Title: Itpkc (Inositol-trisphosphate 3-kinase C), Mus musculus [Q7TS72]

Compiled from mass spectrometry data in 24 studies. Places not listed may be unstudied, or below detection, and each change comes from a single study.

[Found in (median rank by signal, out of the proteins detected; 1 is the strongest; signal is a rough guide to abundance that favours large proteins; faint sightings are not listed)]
* pancreas	rank 3300 of 7400 (2 studies, 2700 to 3900)
* primary neurons	rank 3700 of 9200 (1 study)
* mast cells	rank 3500 of 6600 (1 study)
* sciatic nerve	rank 3500 of 5800 (2 studies, 2100 to 5000)
* CD8+ T cells	rank 4100 of 7700 (1 study)
* paw skin	rank 3900 of 6900 (2 studies, 3600 to 4200)
* hippocampus	rank 4100 of 6700 (1 study)
* cortical neurons	rank 4900 of 8600 (1 study)
* podocytes	rank 4600 of 7400 (1 study)
* colon epithelial cells	rank 4800 of 7300 (2 studies, 4700 to 4900)
* stomach	rank 4900 of 7100 (1 study)
* embryonic fibroblasts	rank 6100 of 8800 (1 study)
* glomeruli	rank 6700 of 9700 (1 study)

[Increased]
* LPS and IL-4 (24 h) vs naive, in CD19+ B cells sorted from lymph nodes of adult C57BL/6 mice: 1.6x (n=3)
* anti-IgM + IL-4 (40 h) vs naive, in B cells purified from lymph nodes of adult C57BL/6 mice: 1.8x (n=3)
* CD3/CD28 activation for 24 h vs non-stimulated, empty vector, in primary CD4+ T cells from mice transduced with an empty vector: 2.5x (n=4)
* CD3/CD28 activation for 48 h vs non-stimulated, empty vector, in primary CD4+ T cells from mice transduced with an empty vector: 2.2x (n=4)
* CD3/CD28 stimulation for 48 h vs not stimulated, Foxk1 knockout, in CD8+ T cells from wild-type mice: 1.7x (n=4)
* late 2-cell embryo vs late 1-cell embryo, in mouse oocytes and preimplantation embryos: quantified only in late 2-cell (n=3)
* Neisseria OMVs (50 µg/mL, 24 h) vs PBS, in mouse macrophages in culture: 4.3x (n=3)
* morula vs 8-cell embryo, in mouse oocytes and preimplantation embryos: 2x (n=3)
* cerulein-induced acute pancreatitis vs sham, in pancreas of mice: 5.6x (n=6)

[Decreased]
* anti-IgM + anti-CD40 (40 h) vs naive, in B cells purified from lymph nodes of adult C57BL/6 mice: 1.9x (n=3)
* wild-type C. rodentium-attached cells (6 dpi) vs uninfected, in EpCAM+ colonic epithelial cells sorted from distal colon of C57BL/6 mice: 3.9x (n=3)
* CRM12 C. rodentium-attached cells (6 dpi) vs uninfected, in EpCAM+ colonic epithelial cells sorted from distal colon of C57BL/6 mice: 3.6x (n=3)
* C. rodentium-attached vs non-attached cells, CRM12 infection at 6 dpi, in EpCAM+ colonic epithelial cells sorted from distal colon of C57BL/6 mice: 1.4x (n=3)
* wild-type Citrobacter rodentium infection vs uninfected, in intestinal epithelial cells isolated from the colon of mice: 1.4x (n=2)

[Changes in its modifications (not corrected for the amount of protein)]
* S212 phosphorylation (Q7TS72): 4OHT induction of cRAF-ErT2 (2 h) vs non-induced, both with DMSO, in Erk1-knockout, Erk2-null mouse embryonic stem cells expressing analogue-sensitive Erk2 Q103A and inducible cRAF-ErT2: 2.1x higher (n=3)
* S9 phosphorylation (Q7TS72): 32 °C vs 37 °C, both in 350 mOsm/l medium, in quiescent primary lung fibroblasts from mice, grown to confluence in culture: 1.5x lower (n=2)